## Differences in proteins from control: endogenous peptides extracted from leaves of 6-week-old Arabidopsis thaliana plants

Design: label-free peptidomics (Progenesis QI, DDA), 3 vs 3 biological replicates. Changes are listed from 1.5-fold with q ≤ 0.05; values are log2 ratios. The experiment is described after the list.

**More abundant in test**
symbol	accession	description	log2_fold_change	replicates_agreeing	q
GHS1	A0A1I9LRJ3	Ribosomal protein S21 family protein	+3.1	3/3	0.05
CPN60A1	P21238	Chaperonin 60 subunit alpha 1, chloroplastic	+3.1	3/3	0.02
SDR2b	Q9ZUH5	Short-chain dehydrogenase/reductase 2b	+3.0	3/3	0.02
PETs	Q9SZD6	Polyprotein of EF-Ts, chloroplastic	+2.8	3/3	0.02
EMB1027	O23247	Arginine--tRNA ligase, chloroplastic/mitochondrial	+2.8	3/3	0.04
EMB1241	Q94K56	GrpE protein homolog	+2.5	3/3	0.02
At5g59910	P40283	Histone H2B.11	+2.5	3/3	0.02
At3g47520	Q9SN86	Malate dehydrogenase, chloroplastic	+2.3	3/3	0.05
rps5	P93014	Small ribosomal subunit protein uS5c	+2.3	3/3	0.02
CHLI1	P16127	Magnesium-chelatase subunit ChlI-1, chloroplastic	+2.2	3/3	0.02
At4g39200	B3H4B6	40S ribosomal protein S25	+2.2	3/3	0.04
RPS17B	Q9SJ36	Small ribosomal subunit protein eS17y	+2.1	3/3	0.04
CPN60B1	P21240	Chaperonin 60 subunit beta 1, chloroplastic	+2.0	3/3	0.02
GAPC2	F4HQT1	Glyceraldehyde-3-phosphate dehydrogenase C2	+1.8	3/3	0.01
RPL28A	O82204	Large ribosomal subunit protein eL28z	+1.6	3/3	0.04
atpB	P19366	ATP synthase subunit beta, chloroplastic	+1.5	3/3	0.02
CSP41B	Q9SA52	Chloroplast stem-loop binding protein of 41 kDa b, chloroplastic	+1.5	3/3	0.02
TUFA	P17745	Elongation factor Tu, chloroplastic	+1.4	3/3	0.05
RPS21C	Q3E902	Small ribosomal subunit protein eS21y	+1.4	3/3	0.02
ATX1	Q94BT9	Copper transport protein ATX1	+1.3	3/3	0.03
RPS19C	Q9FNP8	Small ribosomal subunit protein eS19x	+1.3	3/3	0.02
At2g21530	Q8GWP4	At2g21530	+1.2	3/3	0.03
RPL31	Q9FWS4	Large ribosomal subunit protein bL31c	+1.1	3/3	0.04
CCH	O82089	Copper transport protein CCH	+1.0	3/3	0.02
RPS28A	Q9SR73	Small ribosomal subunit protein eS28z/eS28y	+0.9	3/3	0.02
LHCB5	Q9XF89	Chlorophyll a-b binding protein CP26, chloroplastic	+0.9	3/3	0.03
EIF4A1	F4JEL5	Eukaryotic translation initiation factor 4A1	+0.7	3/3	0.04
ELF5A-2	Q93VP3	Eukaryotic translation initiation factor 5A-2	+0.7	3/3	0.04

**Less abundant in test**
symbol	accession	protein	log2_fold_change	replicates_agreeing	q
HIRD11	Q9SLJ2	Dehydrin HIRD11	-2.9	3/3	0.02
psaA	P56766	Photosystem I P700 chlorophyll a apoprotein A1	-1.8	3/3	0.04
THF1	Q9SKT0	Protein THYLAKOID FORMATION 1, chloroplastic	-1.7	3/3	0.02
SPDSYN2	O48661	Spermidine synthase 2	-1.1	3/3	0.02
UBC11	P35134	Ubiquitin-conjugating enzyme E2 11	-1.1	3/3	0.03
petD	P56774	Cytochrome b6-f complex subunit 4	-1.0	3/3	0.04
KIN1	P18612	Stress-induced protein KIN1	-0.9	3/3	0.03
KIN2	P31169	Stress-induced protein KIN2	-0.8	3/3	0.05
atpA	P56757	ATP synthase subunit alpha, chloroplastic	-0.8	3/3	0.04
CCP1	B9DGC0	AT2G34560 protein	-0.8	3/3	0.04

The two groups: top1top2 double knockout vs wild type Col-0. Thimet oligopeptidases are zinc metallopeptidases that break down short peptides. In Arabidopsis, TOP1 is targeted to chloroplasts and mitochondria and TOP2 acts in the cytosol, and both are needed for normal responses to oxidative stress and some pathogens. Native peptides were extracted from leaves of 6-week-old wild-type Col-0 plants and of a double mutant carrying T-DNA insertions in both TOP genes. Peptides that build up in the mutant are candidate TOP substrates, direct or indirect.

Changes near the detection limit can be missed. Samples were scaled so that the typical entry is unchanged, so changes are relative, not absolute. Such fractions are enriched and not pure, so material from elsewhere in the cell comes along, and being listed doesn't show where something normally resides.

Many peptides that rise in the mutant come from chloroplast proteins, such as the chaperonins CPN60A1 and CPN60B1, EF-Tu, CSP41B, magnesium chelatase CHLI1 and malate dehydrogenase, and from cytosolic ribosomal proteins. This fits a loss of peptide clearance. Peptides that fall include those of the dehydrin HIRD11, KIN1, KIN2 and psaA. These are changes in peptide levels and do not show whether the parent proteins themselves change.